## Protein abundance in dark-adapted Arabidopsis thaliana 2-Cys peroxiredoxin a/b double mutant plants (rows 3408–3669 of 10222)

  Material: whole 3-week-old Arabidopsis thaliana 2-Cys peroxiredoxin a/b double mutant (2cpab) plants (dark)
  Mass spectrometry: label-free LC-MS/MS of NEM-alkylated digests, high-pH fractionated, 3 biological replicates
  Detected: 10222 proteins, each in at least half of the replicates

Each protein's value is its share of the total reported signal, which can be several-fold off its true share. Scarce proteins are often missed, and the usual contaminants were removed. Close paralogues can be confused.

| rank | gene | accession | protein name | abundance (ppm) | detected in |
| --- | --- | --- | --- | --- | --- |
| 3408 | PLSP1 | A0A1I9LMR3 | Plastidic type i signal peptidase 1 | 32 | 3/3 |
| 3409 | AT1G09150 | Q8L7N2 | Pseudouridine synthase and archaeosine transglycosylase (PUA) domain-containing protein | 32 | 3/3 |
| 3410 | PIP2-6 | Q9ZV07 | Probable aquaporin PIP2-6 | 32 | 3/3 |
| 3411 | At1g64850 | Q9XIR0 | At1g64850/F13O11_15 | 32 | 3/3 |
| 3412 | FREE1 | Q9ASS2 | Protein FREE1 | 32 | 3/3 |
| 3413 | VAMP711 | O49377 | Vesicle-associated membrane protein 711 | 32 | 3/3 |
| 3414 | PEPR1 | Q9SSL9 | Leucine-rich repeat receptor-like protein kinase PEPR1 | 32 | 3/3 |
| 3415 | At3g48200 | Q0WV86 | Transmembrane protein | 32 | 3/3 |
| 3416 | At1g13730 | Q9LMX6 | At1g13730 | 32 | 3/3 |
| 3417 | BSD2 | Q9SN73 | Protein BUNDLE SHEATH DEFECTIVE 2, chloroplastic | 32 | 3/3 |
| 3418 | F27K7.11 | Q9FVP6 | 3-phosphoshikimate 1-carboxyvinyltransferase | 32 | 3/3 |
| 3419 | TNO1 | F4I9A2 | Trans-Golgi network-localized SYP41-interacting protein 1 | 32 | 3/3 |
| 3420 | SYNC2 | Q9SW95 | Asparagine--tRNA ligase, cytoplasmic 2 | 32 | 3/3 |
| 3421 | NUDT1 | Q9CA40 | Nudix hydrolase 1 | 32 | 3/3 |
| 3422 | PBD2 | O24633 | Proteasome subunit beta type-2-B | 32 | 3/3 |
| 3423 | At5g50100 | Q8W485 | Uncharacterized protein At5g50100, chloroplastic | 32 | 3/3 |
| 3424 | At1g70650 | F4I6V2 | Ran BP2/NZF zinc finger-like superfamily protein | 32 | 3/3 |
| 3425 | HIPP25 | O49613 | Heavy metal-associated isoprenylated plant protein 25 | 32 | 3/3 |
| 3426 | CAR10 | Q9ZVF1 | Protein C2-DOMAIN ABA-RELATED 10 | 32 | 3/3 |
| 3427 | PDIL2-2 | Q9MAU6 | Protein disulfide-isomerase like 2-2 | 32 | 3/3 |
| 3428 | At3g05130 | Q9MAA6 | Paramyosin-like protein | 32 | 3/3 |
| 3429 | MAF19.5 | Q9FNR0 | Emb|CAB62613.1 | 32 | 3/3 |
| 3430 | KAKU4 | Q949W6 | Protein KAKU4 | 32 | 3/3 |
| 3431 | SCPL31 | F4I7C9 | Carboxypeptidase | 32 | 3/3 |
| 3432 | At3g53970 | Q9M330 | Probable proteasome inhibitor | 32 | 3/3 |
| 3433 | DL4860W | F4JP95 | Polyketide cyclase / dehydrase and lipid transport protein | 32 | 3/3 |
| 3434 | PEX11B | Q9STY0 | Peroxisomal membrane protein 11B | 32 | 3/3 |
| 3435 | CBSCBSPB3 | Q9LF97 | CBS domain-containing protein CBSCBSPB3 | 32 | 3/3 |
| 3436 | MNB8.13 | Q9LVU5 | 50S ribosomal protein L9, chloroplastic | 32 | 3/3 |
| 3437 | MRL7L | Q9SKB6 | Thioredoxin-like fold domain-containing protein MRL7L, chloroplastic | 32 | 3/3 |
| 3438 | At1g51860 | C0LGG4 | Probable LRR receptor-like serine/threonine-protein kinase At1g51860 | 32 | 2/3 |
| 3439 | At2g42975 | Q8RXT7 | Myosin-G heavy chain-like protein | 32 | 3/3 |
| 3440 | At5g08650 | Q9FNM5 | Translation factor GUF1 homolog, chloroplastic | 32 | 3/3 |
| 3441 | NAPRT1 | Q8RWM2 | Nicotinate phosphoribosyltransferase 1 | 32 | 3/3 |
| 3442 | UGT76C2 | Q9FIA0 | UDP-glycosyltransferase 76C2 | 32 | 3/3 |
| 3443 | DJ1B | Q9MAH3 | Protein DJ-1 homolog B | 32 | 3/3 |
| 3444 | AT1G29370 | Q8VZT4 | RNA polymerase II degradation factor-like protein (DUF1296) | 32 | 3/3 |
| 3445 | PTAC10 | F4JF21 | Protein PLASTID TRANSCRIPTIONALLY ACTIVE 10 | 32 | 3/3 |
| 3446 | DRT100 | Q00874 | DNA damage-repair/toleration protein DRT100 | 32 | 3/3 |
| 3447 | MBG8.21 | Q9FFT6 | AT5g54940/MBG8_21 | 32 | 3/3 |
| 3448 | At3g02220 | Q9SRT8 | Small acidic-like protein | 32 | 3/3 |
| 3449 | At4g29360 | F4JMY6 | glucan endo-1,3-beta-D-glucosidase | 32 | 3/3 |
| 3450 | DL3500C | A0A1P8B7I1 | Acyl-CoA N-acyltransferase with RING/FYVE/PHD-type zinc finger protein | 32 | 3/3 |
| 3451 | At5g12110 | Q84WM9 | Elongation factor 1-beta 1 | 32 | 3/3 |
| 3452 | LIP1 | Q9ZWT1 | Lipoyl synthase, mitochondrial | 32 | 3/3 |
| 3453 | ELF9 | Q9LF02 | At5g16260 | 32 | 3/3 |
| 3454 | SBT1.6 | O49607 | Subtilisin-like protease SBT1.6 | 32 | 3/3 |
| 3455 | At2g26780 | A0A1P8AX98 | ARM repeat superfamily protein | 32 | 3/3 |
| 3456 | TOL6 | O80910 | TOM1-like protein 6 | 32 | 3/3 |
| 3457 | SBT2.1 | Q9SA75 | Subtilisin-like protease SBT2.1 | 32 | 3/3 |
| 3458 | SCPL51 | Q67Y83 | Serine carboxypeptidase-like 51 | 32 | 3/3 |
| 3459 | At1g16700 | Q9FX83 | NADH dehydrogenase [ubiquinone] iron-sulfur protein 8-B, mitochondrial | 32 | 3/3 |
| 3460 | At1g48210 | F4HWU0 | Protein kinase superfamily protein | 32 | 3/3 |
| 3461 | ndhT | Q9SMS0 | NAD(P)H-quinone oxidoreductase subunit T, chloroplastic | 32 | 3/3 |
| 3462 | APY5 | Q6NQA8 | Probable apyrase 5 | 31 | 3/3 |
| 3463 | F9G14_20 | Q9LZ14 | At5g02710 | 31 | 3/3 |
| 3464 | ENT7 | Q944P0 | Equilibrative nucleotide transporter 7 | 31 | 3/3 |
| 3465 | COPT5 | Q93VM8 | Copper transporter 5 | 31 | 3/3 |
| 3466 | CXE18 | Q9LT10 | Probable carboxylesterase 18 | 31 | 3/3 |
| 3467 | At5g04440 | Q500X2 | At5g04440 | 31 | 3/3 |
| 3468 | ARGAH1 | P46637 | Arginase 1, mitochondrial | 31 | 3/3 |
| 3469 | MQJ2.6 | Q9FGH3 | Cinnamoyl-CoA reductase-like protein | 31 | 3/3 |
| 3470 | RBOHH | Q9FJD6 | Putative respiratory burst oxidase homolog protein H | 31 | 3/3 |
| 3471 | RABH1B | O80501 | Ras-related protein RABH1b | 31 | 3/3 |
| 3472 | CP1 | Q9FDX6 | Calcium-binding protein CP1 | 31 | 3/3 |
| 3473 | At3g04830 | Q93WC8 | ER membrane protein complex subunit 2 | 31 | 3/3 |
| 3474 | At1g27350 | Q84K46 | At1g27330 | 31 | 3/3 |
| 3475 | RAF11 | F4HVH9 | PAS domain-containing protein tyrosine kinase family protein | 31 | 3/3 |
| 3476 | NUDT14 | Q9SZ63 | Nudix hydrolase 14, chloroplastic | 31 | 3/3 |
| 3477 | SRK2A | P43291 | Serine/threonine-protein kinase SRK2A | 31 | 3/3 |
| 3478 | AHP5 | Q8L9T7 | Histidine-containing phosphotransfer protein 5 | 31 | 3/3 |
| 3479 | At2g21390 | Q9SJT9 | Coatomer subunit alpha-2 | 31 | 3/3 |
| 3480 | PDE331 | Q9ZU48 | Expressed protein | 31 | 3/3 |
| 3481 | At5g02590 | Q8LEV0 | Tetratricopeptide repeat (TPR)-like superfamily protein | 31 | 3/3 |
| 3482 | FIP | Q9FPH2 | AT5g02160 | 31 | 3/3 |
| 3483 | DCR | Q9FF86 | BAHD acyltransferase DCR | 31 | 3/3 |
| 3484 | OFUT1 | Q8W486 | O-fucosyltransferase 1 | 31 | 3/3 |
| 3485 | LIP5 | Q9SZ15 | Protein HOMOLOG OF MAMMALIAN LYST-INTERACTING PROTEIN 5 | 31 | 3/3 |
| 3486 | PLGG1 | Q9FVQ4 | Plastidal glycolate/glycerate translocator 1, chloroplastic | 31 | 3/3 |
| 3487 | T2E22.37 | Q9LHH1 | 50S ribosomal protein L10 | 31 | 3/3 |
| 3488 | AT1G06510 | Q84K72 | Forkhead-associated domain protein | 31 | 3/3 |
| 3489 | At3g45190 | A0A1I9LLZ2 | SIT4 phosphatase-associated family protein | 31 | 3/3 |
| 3490 | P5CSA | P54887 | Delta-1-pyrroline-5-carboxylate synthase A | 31 | 3/3 |
| 3491 | PFP-ALPHA2 | Q9C9K3 | Pyrophosphate--fructose 6-phosphate 1-phosphotransferase subunit alpha 2 | 31 | 3/3 |
| 3492 | At2g24330 | Q9ZQ34 | Uncharacterized protein At2g24330 | 31 | 3/3 |
| 3493 | PAP29 | Q9FMK9 | Probable inactive purple acid phosphatase 29 | 31 | 3/3 |
| 3494 | RABA4B | Q9SMQ6 | Ras-related protein RABA4b | 31 | 3/3 |
| 3495 | ARL8D | F4IZ82 | ADP-ribosylation factor-like protein 8d | 31 | 2/3 |
| 3496 | ROPGAP7 | Q8RWQ4 | Rho GTPase-activating protein 7 | 31 | 3/3 |
| 3497 | AHASS2 | Q9FFF4 | Acetolactate synthase small subunit 2, chloroplastic | 31 | 3/3 |
| 3498 | YUP8H12R.14 | A0A1P8AWV1 | Nitrobindin heme-binding domain protein | 31 | 3/3 |
| 3499 | At2g39795 | Q8W487 | Uncharacterized protein At2g39795, mitochondrial | 31 | 3/3 |
| 3500 | At5g25070 | Q8L4Q6 | Neurofilament light protein | 31 | 3/3 |
| 3501 | OST1B | Q9ZUA0 | Dolichyl-diphosphooligosaccharide--protein glycosyltransferase subunit 1B | 31 | 3/3 |
| 3502 | SSL4 | Q9SD07 | Protein STRICTOSIDINE SYNTHASE-LIKE 4 | 31 | 3/3 |
| 3503 | AKRP | Q05753 | Ankyrin repeat domain-containing protein, chloroplastic | 31 | 3/3 |
| 3504 | RPS7 | P92557 | Small ribosomal subunit protein uS7m | 31 | 3/3 |
| 3505 | PFP-BETA2 | F4JGR5 | Pyrophosphate--fructose 6-phosphate 1-phosphotransferase subunit beta 2 | 31 | 3/3 |
| 3506 | At3g62560 | Q8VYP7 | Putative Sar1 GTP binding protein | 31 | 3/3 |
| 3507 | ECR | Q9M2U2 | Very-long-chain enoyl-CoA reductase | 31 | 3/3 |
| 3508 | UGT72B1 | Q9M156 | UDP-glycosyltransferase 72B1 | 31 | 3/3 |
| 3509 | F6F9.20 | Q9FXH3 | ATP-dependent protease La (LON) domain protein | 31 | 3/3 |
| 3510 | At3g48380 | Q9STL8 | Probable Ufm1-specific protease | 31 | 3/3 |
| 3511 | NERD | A0A1P8B1D0 | GW repeat-and PHD finger-containing protein NERD | 31 | 3/3 |
| 3512 | GK3 | Q94JM2 | Guanylate kinase 3, chloroplastic | 31 | 3/3 |
| 3513 | AT2G35810 | Q8VZP3 | Ureidoglycolate hydrolase | 31 | 3/3 |
| 3514 | OTU1 | Q8LG98 | OVARIAN TUMOR DOMAIN-containing deubiquitinating enzyme 1 | 31 | 3/3 |
| 3515 | GPA1 | P18064 | Guanine nucleotide-binding protein alpha-1 subunit | 31 | 3/3 |
| 3516 | At4g32930 | F4JVV4 | UPF0587 protein C1orf123 homolog | 31 | 3/3 |
| 3517 | PVA42 | Q8VYN2 | Vesicle-associated protein 4-2 | 31 | 3/3 |
| 3518 | SSU3 | Q9LYT7 | 3-isopropylmalate dehydratase small subunit 3 | 31 | 3/3 |
| 3519 | ACC1 | Q38970 | Acetyl-CoA carboxylase 1 | 31 | 3/3 |
| 3520 | RE | B9DFK5 | Protein RETICULATA, chloroplastic | 31 | 3/3 |
| 3521 | UGT88A1 | Q9LK73 | UDP-glycosyltransferase 88A1 | 31 | 3/3 |
| 3522 | DAA1 | B3H7I9 | P-loop containing nucleoside triphosphate hydrolases superfamily protein | 31 | 2/3 |
| 3523 | ATHB-9 | O04292 | Homeobox-leucine zipper protein ATHB-9 | 31 | 3/3 |
| 3524 | XK2 | Q949W8 | Xylulose kinase 2 | 31 | 3/3 |
| 3525 | emb1974 | F4JD91 | NHL domain-containing protein | 31 | 3/3 |
| 3526 | PSY | F4KGX7 | 15-cis-phytoene synthase | 31 | 3/3 |
| 3527 | PP5 | A0A1P8AY87 | Serine/threonine-protein phosphatase 5 | 31 | 3/3 |
| 3528 | AT3G23760.1 | Q8L9Q7 | Transferring glycosyl group transferase | 31 | 3/3 |
| 3529 | IQD29 | A0A1P8B0B7 | Protein IQ-DOMAIN 29 | 31 | 3/3 |
| 3530 | AT1G56660 | Q9FXB5 | F25P12.91 protein | 31 | 3/3 |
| 3531 | At1g50450 | Q94BZ0 | At1g50450/F11F12_20 | 30 | 3/3 |
| 3532 | LSMT-L | Q9XI84 | [Fructose-bisphosphate aldolase]-lysine N-methyltransferase, chloroplastic | 30 | 3/3 |
| 3533 | At3g19950 | Q8LPN7 | E3 ubiquitin-protein ligase RING1-like | 30 | 3/3 |
| 3534 | RS40 | P92965 | Serine/arginine-rich splicing factor RS40 | 30 | 3/3 |
| 3535 | NUP58 | Q8RWH9 | Nuclear pore complex protein NUP58 | 30 | 3/3 |
| 3536 | At1g63810 | Q0WVM5 | Nucleolar protein | 30 | 3/3 |
| 3537 | At1g56140 | C0LGH3 | Probable LRR receptor-like serine/threonine-protein kinase At1g56140 | 30 | 3/3 |
| 3538 | FER | Q9SCZ4 | Receptor-like protein kinase FERONIA | 30 | 3/3 |
| 3539 | PFC1 | O65090 | Ribosomal RNA small subunit methyltransferase, chloroplastic | 30 | 3/3 |
| 3540 | NIFU5 | Q9C8J2 | NifU-like protein 5, mitochondrial | 30 | 3/3 |
| 3541 | At4g37820 | Q9T069 | Transmembrane protein | 30 | 3/3 |
| 3542 | AT1G21770 | Q8H0Y9 | Acyl-CoA N-acyltransferases (NAT) superfamily protein | 30 | 3/3 |
| 3543 | RRA3 | Q9LN62 | Arabinosyltransferase RRA3 | 30 | 3/3 |
| 3544 | PH1 | Q9ST43 | Pleckstrin homology domain-containing protein 1 | 30 | 3/3 |
| 3545 | At1g66250 | Q9C7U5 | Glucan endo-1,3-beta-glucosidase 2 | 30 | 3/3 |
| 3546 | At2g45300 | P05466 | 3-phosphoshikimate 1-carboxyvinyltransferase, chloroplastic | 30 | 3/3 |
| 3547 | BRR2C | Q9FNQ1 | DExH-box ATP-dependent RNA helicase DExH14 | 30 | 3/3 |
| 3548 | RPA3B | Q6NLG7 | Replication protein A 14 kDa subunit B | 30 | 3/3 |
| 3549 | CPK2 | Q38870 | Calcium-dependent protein kinase 2 | 30 | 3/3 |
| 3550 | PAM68 | A0A1P8B8D1 | PAM68-like protein (DUF3464) | 30 | 3/3 |
| 3551 | AITR3 | Q9FKS7 | Emb|CAB62340.1 | 30 | 3/3 |
| 3552 | At5g08100 | P50287 | Isoaspartyl peptidase/L-asparaginase 1 | 30 | 3/3 |
| 3553 | PHOT1 | O48963 | Phototropin-1 | 30 | 3/3 |
| 3554 | ABCB6 | A0A1P8AZ84 | p-glycoprotein 6 | 30 | 3/3 |
| 3555 | ERD7 | O48832 | Protein EARLY-RESPONSIVE TO DEHYDRATION 7, chloroplastic | 30 | 3/3 |
| 3556 | MBK5.16 | Q9FFP6 | Pyruvate kinase | 30 | 3/3 |
| 3557 | RABD2B | Q9FPJ4 | Ras-related protein RABD2b | 30 | 3/3 |
| 3558 | DF1 | Q9C6K3 | Trihelix transcription factor DF1 | 30 | 3/3 |
| 3559 | Mge1 | Q9FLP3 | GrpE protein homolog 1, mitochondrial | 30 | 3/3 |
| 3560 | At4g17616 | B3H672 | Pentatricopeptide repeat-containing protein At4g17616 | 30 | 2/3 |
| 3561 | PTAC6 | Q9XI19 | PLASTID TRANSCRIPTIONALLY ACTIVE protein 6, chloroplastic | 30 | 3/3 |
| 3562 | UCR1-2 | Q9LYR2 | Cytochrome b-c1 complex subunit Rieske-2, mitochondrial | 30 | 3/3 |
| 3563 | AT5G03370 | Q9LZF2 | acylphosphatase | 30 | 3/3 |
| 3564 | NCBP | Q9FK59 | Eukaryotic translation initiation factor NCBP | 30 | 3/3 |
| 3565 | LCY1 | Q38933 | Lycopene beta cyclase, chloroplastic | 30 | 3/3 |
| 3566 | At5g06590/F15M7_12 | Q8GYE1 | Spindle and kinetochore-associated protein 3 | 30 | 3/3 |
| 3567 | At2g34930 | O64757 | Disease resistance family protein / LRR family protein | 30 | 3/3 |
| 3568 | SQS1 | P53799 | Squalene synthase 1 | 30 | 3/3 |
| 3569 | CRP1 | Q8L844 | Pentatricopeptide repeat-containing protein At5g42310, chloroplastic | 30 | 3/3 |
| 3570 | At1g64760 | Q6NKW9 | Glucan endo-1,3-beta-glucosidase 8 | 30 | 3/3 |
| 3571 | PNSB3 | Q9LU21 | Photosynthetic NDH subunit of subcomplex B 3, chloroplastic | 30 | 3/3 |
| 3572 | F9K21.210 | Q9M1E4 | RNA binding (RRM/RBD/RNP motifs) family protein | 30 | 3/3 |
| 3573 | UGD2 | Q9LIA8 | UDP-glucose 6-dehydrogenase 2 | 30 | 3/3 |
| 3574 | At3g01660 | Q9SS89 | At3g01660 | 30 | 3/3 |
| 3575 | VPS32.2 | Q9SZE4 | Vacuolar protein sorting-associated protein 32 homolog 2 | 30 | 3/3 |
| 3576 | FHIT | F4KEV7 | Bifunctional bis(5'-adenosyl)-triphosphatase/adenylylsulfatase FHIT | 30 | 3/3 |
| 3577 | EMB1796 | Q9M3A8 | Pentatricopeptide repeat-containing protein At3g49240, mitochondrial | 30 | 3/3 |
| 3578 | SPT6 | A8MS85 | Transcription elongation factor SPT6 homolog | 30 | 3/3 |
| 3579 | ERD3 | Q94II3 | Probable methyltransferase PMT21 | 30 | 3/3 |
| 3580 | CSLD3 | Q9M9M4 | Cellulose synthase-like protein D3 | 30 | 3/3 |
| 3581 | SAT3 | Q39218 | Serine acetyltransferase 3, mitochondrial | 30 | 3/3 |
| 3582 | TPR10 | Q9SR03 | Ankyrin repeat family protein | 30 | 3/3 |
| 3583 | PER39 | Q9SUT2 | Peroxidase 39 | 30 | 3/3 |
| 3584 | At1g68400 | Q9M9C5 | Probable leucine-rich repeat receptor-like protein kinase At1g68400 | 30 | 3/3 |
| 3585 | VAR3 | Q8S9K3 | Zinc finger protein VAR3, chloroplastic | 30 | 3/3 |
| 3586 | At3g05000 | Q9CAW4 | Transport protein particle (TRAPP) component | 30 | 3/3 |
| 3587 | ISPD | P69834 | 2-C-methyl-D-erythritol 4-phosphate cytidylyltransferase, chloroplastic | 30 | 3/3 |
| 3588 | HST | Q9FI78 | Shikimate O-hydroxycinnamoyltransferase | 30 | 3/3 |
| 3589 | CBSDUFCH1 | Q9LK65 | Putative DUF21 domain-containing protein At3g13070, chloroplastic | 30 | 3/3 |
| 3590 | F11C1_110 | Q9SNE0 | Anthranilate N-hydroxycinnamoyl/benzoyltransferase-like protein | 30 | 3/3 |
| 3591 | AT2G38870 | Q9ZV18 | Putative protease inhibitor | 30 | 3/3 |
| 3592 | SCE1 | Q42551 | SUMO-conjugating enzyme SCE1 | 30 | 3/3 |
| 3593 | ZIGA4 | A0A1P8ANR5 | ARF GAP-like zinc finger-containing protein ZIGA4 | 30 | 3/3 |
| 3594 | GET3D | Q6DYE4 | ATPase GET3D, chloroplastic | 30 | 3/3 |
| 3595 | At5g16870 | Q1H5E3 | aminoacyl-tRNA hydrolase | 29 | 3/3 |
| 3596 | MZB10.8 | Q9SS82 | 8-amino-7-oxononanoate synthase | 29 | 3/3 |
| 3597 | OTU3 | A0A1P8B2M2 | Ubiquitin thioesterase OTU1 | 29 | 3/3 |
| 3598 | At5g64480 | Q6ID98 | At5g64480 | 29 | 3/3 |
| 3599 | At3g22850 | Q9LIL3 | Aluminum induced protein with YGL and LRDR motifs | 29 | 3/3 |
| 3600 | EIF2 | O64490 | protein-synthesizing GTPase | 29 | 3/3 |
| 3601 | At3g18760 | A8MRE5 | Translation elongation factor EF1B/ribosomal protein S6 family protein | 29 | 3/3 |
| 3602 | PEX5 | Q9FMA3 | Peroxisome biogenesis protein 5 | 29 | 3/3 |
| 3603 | At3g01560 | F4J3J5 | Proline-rich receptor-like kinase, putative (DUF1421) | 29 | 3/3 |
| 3604 | KLCR2 | Q9LII8 | Protein KINESIN LIGHT CHAIN-RELATED 2 | 29 | 3/3 |
| 3605 | AT1G33770 | Q9LQ29 | Protein kinase superfamily protein | 29 | 3/3 |
| 3606 | HMGB7 | Q8LDF9 | High mobility group B protein 7 | 29 | 3/3 |
| 3607 | At3g10310 | A0A1I9LMT1 | P-loop nucleoside triphosphate hydrolases superfamily protein with CH (Calponin Homology) domain-containing protein | 29 | 3/3 |
| 3608 | CYP21-2 | Q8L8W5 | Peptidyl-prolyl cis-trans isomerase CYP21-2 | 29 | 3/3 |
| 3609 | SRP9 | Q9SMU7 | Signal recognition particle 9 kDa protein | 29 | 3/3 |
| 3610 | MTX1 | O64471 | Mitochondrial outer membrane import complex protein METAXIN | 29 | 3/3 |
| 3611 | ABC1K8 | Q93Y08 | Protein ACTIVITY OF BC1 COMPLEX KINASE 8, chloroplastic | 29 | 3/3 |
| 3612 | At1g17620 | Q9LNP3 | At1g17620/F11A6_23 | 29 | 3/3 |
| 3613 | MMS19 | Q0WVF8 | MMS19 nucleotide excision repair protein homolog | 29 | 3/3 |
| 3614 | AIG2LD | A8MRP2 | AIG2-like protein D | 29 | 3/3 |
| 3615 | PES | Q9LYK7 | Pescadillo homolog | 29 | 3/3 |
| 3616 | At2g38610 | Q9ZVI3 | KH domain-containing protein At2g38610 | 29 | 3/3 |
| 3617 | CRN | Q9LYU7 | Inactive leucine-rich repeat receptor-like protein kinase CORYNE | 29 | 3/3 |
| 3618 | At5g34940 | Q9FZP1 | Heparanase-like protein 3 | 29 | 3/3 |
| 3619 | AIP1-2 | Q9LV35 | Actin-interacting protein 1-2 | 29 | 3/3 |
| 3620 | ZFN1 | A0A1I9LM16 | Zinc finger protein 1 | 29 | 3/3 |
| 3621 | AT4G33740 | Q67YL8 | Myb-like protein X | 29 | 3/3 |
| 3622 | CSN3 | Q8W575 | COP9 signalosome complex subunit 3 | 29 | 3/3 |
| 3623 | F2N1.39-01 | A0A1P8B5L7 | Glycosyl hydrolase superfamily protein | 29 | 3/3 |
| 3624 | PXG4 | Q9CAB7 | Probable peroxygenase 4 | 29 | 3/3 |
| 3625 | CCB4 | Q6NQK9 | Protein COFACTOR ASSEMBLY OF COMPLEX C SUBUNIT B CCB4, chloroplastic | 29 | 3/3 |
| 3626 | At4g31460 | Q9SV23 | Large ribosomal subunit protein bL28m | 29 | 3/3 |
| 3627 | At5g30490 | Q8GX81 | At5g30145 | 29 | 3/3 |
| 3628 | ECT4 | A0A1P8AS00 | Evolutionarily conserved C-terminal region 4 | 29 | 3/3 |
| 3629 | RS31 | P92964 | Serine/arginine-rich splicing factor RS31 | 29 | 3/3 |
| 3630 | F13I12.120 | Q9SD66 | Thylakoid soluble phosphoprotein | 29 | 3/3 |
| 3631 | At5g56590 | Q9FJU9 | Glucan endo-1,3-beta-glucosidase 13 | 29 | 3/3 |
| 3632 | RPL21M | Q8L9A0 | Large ribosomal subunit protein bL21m | 29 | 3/3 |
| 3633 | ALDH3F1 | Q70E96 | Aldehyde dehydrogenase family 3 member F1 | 29 | 3/3 |
| 3634 | AT2G37690 | Q84TI2 | phosphoribosylaminoimidazole carboxylase | 29 | 3/3 |
| 3635 | LON2 | O64948 | Lon protease homolog 2, peroxisomal | 29 | 3/3 |
| 3636 | GLR36 | A0A1I9LP22 | Glutamate receptor | 29 | 3/3 |
| 3637 | WCRKC2 | Q8VZT6 | Thioredoxin-like 3-2, chloroplastic | 29 | 3/3 |
| 3638 | ARO2 | Q9FKW5 | Armadillo repeat only 2 | 29 | 3/3 |
| 3639 | At3g17770 | Q494P3 | At3g17770 | 29 | 3/3 |
| 3640 | NDT2 | Q8RWA5 | Nicotinamide adenine dinucleotide transporter 2, mitochondrial | 29 | 3/3 |
| 3641 | At1g53070 | Q9LNN2 | Lectin-like protein At1g53070 | 29 | 3/3 |
| 3642 | AP22.12 | Q6NLX7 | At4g36660 | 29 | 3/3 |
| 3643 | GTE10 | Q9FGW9 | Transcription factor GTE10 | 29 | 3/3 |
| 3644 | MAMYB | Q9ASQ2 | Transcription factor MAMYB | 29 | 3/3 |
| 3645 | NPSN13 | Q9LRP1 | Novel plant SNARE 13 | 29 | 3/3 |
| 3646 | NDT1 | O22261 | Nicotinamide adenine dinucleotide transporter 1, chloroplastic | 29 | 3/3 |
| 3647 | At1g34300 | Q9XID3 | G-type lectin S-receptor-like serine/threonine-protein kinase At1g34300 | 29 | 3/3 |
| 3648 | PFD5 | P57742 | Prefoldin subunit 5 | 29 | 3/3 |
| 3649 | At5g45490 | Q9FHI7 | Probable disease resistance protein At5g45490 | 29 | 3/3 |
| 3650 | BIG2 | Q9LZX8 | Brefeldin A-inhibited guanine nucleotide-exchange protein 2 | 29 | 3/3 |
| 3651 | MNC6.8 | Q9FJC9 | 26S proteasome regulatory particle chain RPT6-like protein | 29 | 3/3 |
| 3652 | At4g11380 | F4JNZ8 | Beta-adaptin-like protein | 29 | 3/3 |
| 3653 | At5g52410 | A0A1R7T3E3 | Oxidoreductase/transition metal ion-binding protein | 29 | 3/3 |
| 3654 | At2g01630 | Q9ZU91 | Glucan endo-1,3-beta-glucosidase 3 | 29 | 3/3 |
| 3655 | PDI | A0A1P8BCR2 | Thioredoxin superfamily protein | 29 | 3/3 |
| 3656 | At4g24090 | Q5XEV6 | At4g24090 | 29 | 3/3 |
| 3657 | SNF4 | Q944A6 | Sucrose nonfermenting 4-like protein | 29 | 3/3 |
| 3658 | At5g45510 | Q8VZC7 | Probable disease resistance protein At5g45510 | 29 | 3/3 |
| 3659 | At5g18780 | A0A1P8B9D6 | F-box/RNI-like superfamily protein | 29 | 3/3 |
| 3660 | EMB2738 | B5X565 | GTPase Der | 29 | 3/3 |
| 3661 | GSTU4 | Q9ZW27 | Glutathione S-transferase U4 | 29 | 3/3 |
| 3662 | ELP1 | Q9FNA4 | Elongator complex protein 1 | 29 | 3/3 |
| 3663 | UGT78D2 | Q9LFJ8 | Flavonol 3-O-glucosyltransferase | 29 | 3/3 |
| 3664 | At2g30710 | O49336 | Expressed protein | 29 | 3/3 |
| 3665 | P58IPK | Q9LYW9 | DnaJ protein P58IPK homolog | 29 | 3/3 |
| 3666 | At1g33610 | F4HR91 | Receptor like protein | 29 | 3/3 |
| 3667 | CB5-A | Q9FDW8 | Cytochrome b5 isoform A | 29 | 3/3 |
| 3668 | At2g28430 | Q9SKM7 | At2g28430/T1B3.5 | 29 | 3/3 |
| 3669 | BBR | Q9LT17 | E3 ubiquitin ligase BIG BROTHER-related | 29 | 3/3 |